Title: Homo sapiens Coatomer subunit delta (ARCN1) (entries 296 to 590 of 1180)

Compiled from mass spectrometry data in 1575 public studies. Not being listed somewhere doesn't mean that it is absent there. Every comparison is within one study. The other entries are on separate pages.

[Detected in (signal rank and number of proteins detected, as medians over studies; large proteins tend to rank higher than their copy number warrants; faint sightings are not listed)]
pancreatic tumor; rank 550 of 5100 (4 studies, 320 to 740)
ECRF24 cells; rank 440 of 3300 (1 study)
ABC-1 cells; rank 450 of 3300 (1 study)
VM-Cub-1 cells; rank 380 of 2400 (1 study)
exocrine pancreas parenchyma; rank 390 of 2500 (1 study)
A375R cells; rank 590 of 5600 (1 study)
HepG2 cells; rank 600 of 6000 (20 studies, middle half 420 to 760)
OE33 cells; rank 530 of 4600 (2 studies, 440 to 610)
BT-20 cells; rank 610 of 6000 (2 studies, 490 to 730)
SK-N-BE(2) cells; rank 640 of 6600 (2 studies, 600 to 670)
D283 Med cells; rank 770 of 9600 (1 study)
QBI-293 cells; rank 660 of 7000 (1 study)
NCI-H292 cells; rank 360 of 2000 (1 study)
metastatic tumor; rank 360 of 2100 (1 study)
SK-N-BE(2) cells (Homo sapiens with Human alphaherpesvirus 3); rank 590 of 5600 (1 study)
RPE1 cells; rank 440 of 3000 (5 studies, 260 to 820)
H1944 cells; rank 410 of 2700 (1 study)
hTERT-BJ-5ta fibroblasts; rank 380 of 2300 (1 study)
lung adenocarcinoma cells; rank 670 of 7100 (2 studies, 500 to 840)
monocytes (Homo sapiens with Zika virus); rank 420 of 2800 (1 study)
pheochromocytoma cells; rank 480 of 3600 (1 study)
iPSC-derived macrophages; rank 540 of 4500 (4 studies, 510 to 740)
UMRC-2 cells; rank 390 of 2400 (1 study)
differentiated neurons; rank 450 of 3200 (1 study)
MD55A3 cells; rank 700 of 7700 (1 study)
LN-229 cells; rank 360 of 2000 (2 studies, 120 to 590)
intestinal epithelial cell monolayers; rank 590 of 5500 (1 study)
oral squamous cell carcinoma tissue; rank 330 of 1700 (1 study)
THP-1 cells (Homo sapiens with Mycobacterium marinum); rank 440 of 3100 (1 study)
SUIT-2 cells; rank 380 of 2300 (2 studies, 310 to 460)
pancreatic β-like cell spheroids; rank 390 of 2400 (1 study)
LUHMES cells; rank 560 of 4700 (2 studies, 430 to 690)
umbilical vein endothelial cells; rank 520 of 4100 (6 studies, 270 to 720)
U251 cells; rank 600 of 5400 (3 studies, 490 to 830)
HCT116 cells; rank 580 of 5100 (34 studies, middle half 520 to 730)
Burkitt lymphoma tumor; rank 570 of 4900 (1 study)
RKO cells; rank 590 of 5200 (9 studies, middle half 540 to 740)
colorectal tumor; rank 520 of 4000 (5 studies, 260 to 760)
stem cell-derived cerebral organoids; rank 610 of 5600 (1 study)
induced neurons; rank 620 of 5900 (5 studies, 380 to 880)
SK-MEL-28 cells; rank 680 of 7000 (2 studies, 420 to 950)
SW480 and SW620 cells; rank 500 of 3700 (1 study)
keratinocytes; rank 530 of 4100 (6 studies, 270 to 750)
WPMY-1 cells; rank 460 of 3100 (1 study)
pluripotent stem cells; rank 620 of 5600 (1 study)
CFPAC-1 cells; rank 390 of 2200 (2 studies, 340 to 440)
adipose-derived stem cells; rank 460 of 3100 (1 study)
cortical organoids; rank 580 of 4900 (4 studies, 490 to 800)
MCF7 cells; rank 530 of 4100 (38 studies, middle half 380 to 660)
induced hepatocytes; rank 640 of 5900 (1 study)
LX-2 cells; rank 710 of 7300 (2 studies, 620 to 800)
DKFZ-BT66 cells; rank 630 of 5700 (1 study)
A549 cells; rank 660 of 6100 (32 studies, middle half 550 to 760)
BT40 cells; rank 570 of 4600 (1 study)
HFF-1 cells (Homo sapiens with Monkeypox virus); rank 460 of 3000 (1 study)
CD4+CCR6+ T cells; rank 590 of 5000 (1 study)
dermal microvascular endothelial cells; rank 680 of 6700 (2 studies, 540 to 830)
UPMM3 cells; rank 480 of 3200 (1 study)
H1792 cells; rank 450 of 2900 (1 study)
MelJuSo cells; rank 600 of 5000 (2 studies, 480 to 710)
organotypic epidermis; rank 690 of 6700 (1 study)
midbrain organoids; rank 560 of 4400 (2 studies, 290 to 830)
gingival crevicular fluid (Homo sapiens with microbial community); rank 420 of 2500 (1 study)
colon mucosa; rank 520 of 3700 (4 studies, 310 to 640)
double-positive cells; rank 640 of 5800 (1 study)
AGS cells; rank 610 of 5300 (3 studies, 560 to 620)
SW620 cells; rank 600 of 5000 (6 studies, 360 to 700)
endometrial stromal cells; rank 300 of 1300 (1 study)
SU.86.86 cells; rank 750 of 7900 (1 study)
platelets; rank 470 of 3100 (7 studies, 150 to 1600)
foreskin fibroblasts; rank 460 of 3000 (3 studies, 320 to 620)
SET-2 cells; rank 660 of 5900 (1 study)
DAOY cells; rank 660 of 5900 (2 studies, 540 to 770)
NCH82 cells; rank 430 of 2600 (1 study)
LPS141 cells; rank 700 of 6600 (1 study)
skeletal muscle myotubes; rank 500 of 3400 (2 studies, 310 to 690)
Ewing sarcoma cells; rank 730 of 7300 (1 study)
SW48 cells; rank 500 of 3400 (1 study)
DKFZ-BT40 cells; rank 640 of 5600 (1 study)
thyroid gland; rank 540 of 4000 (3 studies, 460 to 1100)
LNCaP cells; rank 610 of 5000 (8 studies, middle half 520 to 740)
KG-1a cells; rank 670 of 6000 (1 study)
colorectal cancer organoids; rank 590 of 4600 (4 studies, 150 to 1100)
acute myeloid leukemia cells; rank 570 of 4300 (1 study)
JeKo-1 cells; rank 640 of 5500 (1 study)
SK-MEL-239 cells; rank 590 of 4700 (1 study)
maternal-fetal contact region; rank 300 of 1200 (1 study)
induced pluripotent stem cells; rank 720 of 7000 (20 studies, middle half 610 to 880)
H441 cells; rank 760 of 7600 (3 studies, 640 to 1100)
LNCaP-abl cells; rank 380 of 1900 (1 study)
HMC3 cells; rank 790 of 8100 (2 studies, 390 to 1200)
3D bone model; rank 510 of 3300 (1 study)
Calu-3 cells; rank 760 of 7400 (2 studies, 750 to 760)
RPTEC/TERT1 cells; rank 510 of 3300 (2 studies, 360 to 650)
AC16 cells; rank 710 of 6500 (2 studies, 580 to 840)
naive pluripotent stem cells; rank 580 of 4300 (1 study)
transplanted colon organoids; rank 610 of 4700 (1 study)
MIA PaCa-2 cells; rank 630 of 5100 (13 studies, middle half 540 to 710)
embryonic stem cells; rank 750 of 7100 (6 studies, 610 to 870)
liver metastasis; rank 750 of 7000 (1 study)
H1299 cells; rank 760 of 7300 (3 studies, 640 to 820)
MV4-11 cells; rank 710 of 6300 (6 studies, 600 to 1500)
distal colon; rank 350 of 1600 (1 study)
A549-ACE2 cells; rank 680 of 5700 (3 studies, 230 to 1000)
KGN cells; rank 570 of 4100 (3 studies, 480 to 600)
NCI-H2030 cells; rank 670 of 5600 (2 studies, 410 to 940)
HL-60 cells; rank 610 of 4600 (6 studies, 260 to 1000)
jejunal enteroids; rank 740 of 6700 (1 study)
A431/CCKBR cells; rank 530 of 3500 (1 study)
HEK293T cells; rank 640 of 5100 (48 studies, middle half 500 to 760)
HEK293 cells; rank 670 of 5500 (52 studies, middle half 480 to 930)
UT-7 cells; rank 690 of 5900 (1 study)
143B cells; rank 610 of 4500 (1 study)
neurons; rank 690 of 5800 (1 study)
T-REx-293 cells; rank 760 of 7100 (2 studies, 660 to 860)
jejunal mucosa; rank 730 of 6400 (1 study)
bone marrow leukemic blasts; rank 420 of 2200 (1 study)
U2OS cells; rank 640 of 5000 (19 studies, middle half 580 to 780)
OVCAR-3 cells; rank 780 of 7300 (3 studies, 740 to 2300)
22Rv1 cells; rank 650 of 5100 (9 studies, middle half 500 to 750)
SK-MEL-2 cells; rank 740 of 6600 (1 study)
peripheral blood leukemia cells; rank 690 of 5600 (3 studies, 670 to 720)
mature monocyte-derived dendritic cells; rank 560 of 3800 (1 study)
NT2 cells; rank 720 of 6100 (2 studies, 700 to 730)
MDA-MB-415 cells; rank 580 of 4000 (1 study)
T cells; rank 560 of 3700 (7 studies, 500 to 780)
Hs 766T cells; rank 450 of 2400 (2 studies, 390 to 510)
A549 cells (Homo sapiens with Influenza B virus); rank 670 of 5300 (1 study)
mature monocyte-derived dendritic cells (Homo sapiens with human herpesvirus 2); rank 570 of 3800 (1 study)
synovial fibroblasts; rank 430 of 2200 (3 studies, 210 to 1300)
tumor interstitial fluid; rank 440 of 2200 (1 study)
interventricular septum; rank 680 of 5400 (1 study)
colon cancer cells; rank 720 of 6100 (1 study)
SKM-1 cells; rank 720 of 6000 (1 study)
A549-ACE2 cells (Homo sapiens with Severe acute respiratory syndrome coronavirus 2); rank 700 of 5700 (3 studies, 220 to 1100)
monocyte-derived mature dendritic cells (Homo sapiens with Human alphaherpesvirus 2); rank 580 of 3900 (1 study)
nasal epithelium ALI culture (Homo sapiens with Severe acute respiratory syndrome coronavirus 2); rank 610 of 4300 (1 study)
epithelium overlying fibroblastic foci; rank 470 of 2500 (1 study)
CHLA-266 cells; rank 490 of 2700 (1 study)
COR-L24 cells; rank 860 of 8500 (1 study)
colon; rank 620 of 4300 (9 studies, middle half 460 to 880)
NUGC-4 cells; rank 450 of 2300 (1 study)
monocyte-derived dendritic cells; rank 430 of 2100 (1 study)
786-O cells; rank 410 of 1900 (2 studies, 300 to 510)
neural stem cell spheroids; rank 480 of 2600 (1 study)
glioblastoma stem cells; rank 550 of 3400 (1 study)
nasal epithelium ALI culture; rank 620 of 4300 (1 study)
RPMI-8226 cells; rank 660 of 4900 (3 studies, 360 to 720)
leukemic stem/progenitor cells; rank 840 of 7800 (1 study)
RCC4 cells; rank 750 of 6300 (1 study)
2102Ep cells; rank 540 of 3200 (1 study)
HUVEC-CS cells; rank 730 of 5900 (1 study)
LN-18 cells; rank 450 of 2300 (1 study)
Caki-1 cells; rank 440 of 2200 (3 studies, 330 to 520)
NCI-H660 cells; rank 920 of 9500 (1 study)
proximal colon; rank 370 of 1600 (1 study)
SiHa cells (Homo sapiens with Human papillomavirus type 16); rank 600 of 3900 (1 study)
skin-derived mast cells; rank 610 of 4100 (1 study)
CaOV3 cells; rank 680 of 5000 (1 study)
trophoblast stem cells; rank 690 of 5200 (2 studies, 520 to 860)
T24 cells; rank 630 of 4400 (4 studies, 180 to 710)
PL-21 cells; rank 720 of 5700 (1 study)
ACHN cells; rank 560 of 3400 (1 study)
KURAMOCHI cells; rank 680 of 5100 (1 study)
ES-2 cells; rank 670 of 4800 (1 study)
MKN45 cells; rank 470 of 2400 (1 study)
T-ALL cells; rank 660 of 4800 (2 studies, 480 to 850)
adrenal medulla; rank 470 of 2400 (1 study)
macrophages; rank 580 of 3600 (2 studies, 440 to 720)
KCNR cells; rank 900 of 8700 (1 study)
CD4+ T cells; rank 690 of 5200 (4 studies, 440 to 1300)
WM-266-4 cells; rank 480 of 2500 (1 study)
limbal epithelial stem cells; rank 620 of 4100 (1 study)
mitral valve; rank 530 of 3000 (1 study)
LS174T cells; rank 670 of 4700 (2 studies, 580 to 760)
OVSAHO cells; rank 690 of 5000 (1 study)
SK-OV-3 cells; rank 650 of 4400 (4 studies, 480 to 660)
K562 cells; rank 750 of 5900 (24 studies, middle half 520 to 910)
AML blasts; rank 700 of 5000 (1 study)
SEM cells; rank 890 of 8100 (1 study)
intermediate monocytes; rank 630 of 4100 (1 study)
bone marrow mesenchymal progenitor cells; rank 580 of 3500 (1 study)
teratoma; rank 580 of 3400 (1 study)
lung microvascular endothelial cells; rank 670 of 4600 (1 study)
monocyte-derived mature dendritic cells (Homo sapiens with Human alphaherpesvirus 1); rank 620 of 3900 (1 study)
epidermis of skin equivalent; rank 600 of 3700 (1 study)
NCM460 cells; rank 360 of 1300 (1 study)
HBEC3-KT cells; rank 680 of 4600 (1 study)
CD8+ CAR-T cells; rank 800 of 6400 (1 study)
SIG-M5 cells; rank 760 of 5800 (1 study)
iPSC-derived cardiomyocytes; rank 680 of 4600 (8 studies, middle half 520 to 1200)
OPM-2 cells; rank 900 of 8100 (1 study)
Huh7 xenograft tumor (Homo sapiens with Mus musculus); rank 660 of 4400 (1 study)
terminal ileum; rank 390 of 1500 (1 study)
monocyte-derived macrophages; rank 620 of 3900 (10 studies, middle half 420 to 710)
HEL92.1.7 cells; rank 770 of 5800 (1 study)
H4 neuroglioma cells; rank 590 of 3500 (1 study)
A549 cells (Homo sapiens with Influenza A virus); rank 850 of 7100 (4 studies, 500 to 870)
iPSC-derived neurons; rank 830 of 6800 (6 studies, 710 to 1200)
H1975 cells; rank 550 of 3000 (1 study)
liver; rank 690 of 4700 (21 studies, middle half 650 to 860)
dentate gyrus; rank 700 of 4900 (1 study)
iPSC-derived dopaminergic neurons; rank 950 of 8800 (1 study)
ascending colon; rank 480 of 2300 (1 study)
iPSC-derived midbrain dopaminergic neurons; rank 840 of 6800 (2 studies, 560 to 1100)
OCI-AML5 cells; rank 780 of 5900 (1 study)
prostate; rank 510 of 2500 (4 studies, 300 to 960)
hESC-derived organoids; rank 860 of 7200 (1 study)
RT-112 cells; rank 520 of 2600 (2 studies, 300 to 740)
EOL-1 cells; rank 790 of 5900 (1 study)
monocyte-derived mature dendritic cells; rank 640 of 3900 (1 study)
placental villi; rank 580 of 3200 (1 study)
podocytes; rank 530 of 2700 (2 studies, 360 to 710)
MRC-5 cells; rank 500 of 2400 (2 studies, 470 to 540)
granulosa cells; rank 650 of 4000 (4 studies, 430 to 810)
cerebral organoids; rank 760 of 5400 (9 studies, middle half 650 to 860)
ME-1 cells; rank 790 of 5800 (1 study)
SCC61 cells; rank 600 of 3300 (1 study)
DU145 cells; rank 820 of 6200 (2 studies, 760 to 880)
AMO-1 cells; rank 650 of 3900 (2 studies, 610 to 690)
blood platelets; rank 530 of 2600 (4 studies, 370 to 770)
mobilized peripheral blood CD34+ cells; rank 950 of 8300 (1 study)
A431 cells; rank 820 of 6200 (4 studies, 710 to 1000)
medulloblastoma; rank 910 of 7700 (2 studies, 810 to 1000)
placental villi (Homo sapiens with Zika virus); rank 590 of 3200 (1 study)
H460 cells; rank 720 of 4800 (2 studies, 680 to 760)
colon organoids; rank 610 of 3300 (3 studies, 560 to 850)
Jurkat cells; rank 790 of 5600 (19 studies, middle half 620 to 870)
monocytes; rank 570 of 2900 (4 studies, 440 to 990)
Huh-7 Lunet cells; rank 550 of 2700 (1 study)
NCI-H1650 cells; rank 610 of 3300 (1 study)
craniopharyngioma; rank 640 of 3600 (1 study)
DLD-1 cells; rank 660 of 3800 (9 studies, middle half 590 to 750)
nasal mucosa; rank 520 of 2400 (2 studies, 320 to 730)
iPSC-derived astrocytes; rank 880 of 6800 (4 studies, 520 to 1200)
BEAS-2B cells; rank 540 of 2500 (3 studies, 530 to 610)
Ramos cells; rank 720 of 4500 (5 studies, 420 to 840)
MCF10A cells; rank 630 of 3400 (11 studies, middle half 480 to 810)
memory T cells; rank 800 of 5500 (1 study)
prostate cancer cells; rank 720 of 4500 (4 studies, 99 to 860)
melanoma; rank 920 of 7300 (3 studies, 560 to 1400)
neural progenitor cells; rank 820 of 5700 (5 studies, 560 to 1200)
NB4 cells; rank 760 of 4900 (2 studies)
U-87 MG cells; rank 780 of 5200 (4 studies, 690 to 940)
nasal secretions; rank 400 of 1400 (1 study)
stem cell-derived cardiomyocyte aggregates; rank 680 of 4000 (1 study)
kidney tubulointerstitium; rank 900 of 6800 (1 study)
MKN cells; rank 510 of 2200 (1 study)
iPSC-derived podocytes; rank 630 of 3400 (1 study)
kidney tubules; rank 760 of 5000 (1 study)
RH36 cells; rank 710 of 4300 (1 study)
trophectoderm stem cells; rank 600 of 3000 (1 study)
skin mast cells; rank 590 of 2900 (1 study)
paraganglioma; rank 640 of 3500 (1 study)
OVCAR-8 cells; rank 860 of 6000 (3 studies, 410 to 930)
Caki-2 cells; rank 510 of 2100 (2 studies, 490 to 520)
HPAC cells; rank 540 of 2400 (3 studies, 450 to 600)
peripheral blood AML blasts; rank 820 of 5500 (1 study)
adrenal gland; rank 880 of 6300 (3 studies, 640 to 1100)
lung; rank 630 of 3200 (10 studies, middle half 590 to 810)
HSB-2 cells; rank 640 of 3300 (1 study)
JJN-3 cells; rank 1000 of 8400 (1 study)
brainstem organoids; rank 610 of 3000 (1 study)
liver spheroids; rank 680 of 3700 (2 studies, 450 to 910)
AML cells; rank 860 of 5800 (4 studies, 210 to 1700)
C1R cells; rank 530 of 2200 (1 study)
pancreatic stellate cells; rank 580 of 2600 (2 studies, 450 to 700)
NUGC cells; rank 540 of 2200 (1 study)
chronic lymphocytic leukemia cells; rank 700 of 3800 (3 studies, 600 to 880)
naive T cells; rank 830 of 5400 (1 study)
MNT-1 cells; rank 860 of 5800 (2 studies, 780 to 940)
HSMM-C3 cells; rank 730 of 4100 (1 study)
neutrophils; rank 630 of 3100 (4 studies, 360 to 660)
MOLM-13 cells; rank 790 of 4800 (4 studies, 700 to 930)
SK-N-SH cells (Homo sapiens with Japanese encephalitis virus); rank 640 of 3200 (1 study)
PL45 cells; rank 570 of 2500 (1 study)
451Lu cells; rank 720 of 4000 (1 study)
iPSC-derived cardiomyocyte differentiation culture; rank 760 of 4400 (1 study)
astrocytes (Homo sapiens with Severe acute respiratory syndrome coronavirus 2); rank 860 of 5600 (1 study)
NT2-D1 cells; rank 800 of 4800 (1 study)
prostate tumor xenograft; rank 450 of 1500 (1 study)
PANC-1 and stellate cell co-culture; rank 540 of 2200 (1 study)
medulloblastoma tumor; rank 1000 of 8300 (1 study)
fibroblastic foci; rank 520 of 2000 (2 studies, 460 to 580)
SQ20B cells; rank 660 of 3200 (1 study)
PLB-985 cells; rank 890 of 5900 (1 study)
cytotrophoblast progenitor cells; rank 630 of 2900 (1 study)
EBC-1 cells; rank 820 of 5000 (2 studies, 610 to 1000)
U937 cells; rank 850 of 5400 (6 studies, 320 to 1900)
brown adipocytes; rank 640 of 3100 (1 study)
lymph node perfusate; rank 450 of 1500 (1 study)
adipose tissue mast cells; rank 640 of 3000 (1 study)
NCI-H23 cells; rank 870 of 5400 (2 studies, 500 to 1200)
breast; rank 770 of 4200 (4 studies, 620 to 1200)
blood neutrophils; rank 700 of 3500 (10 studies, middle half 600 to 980)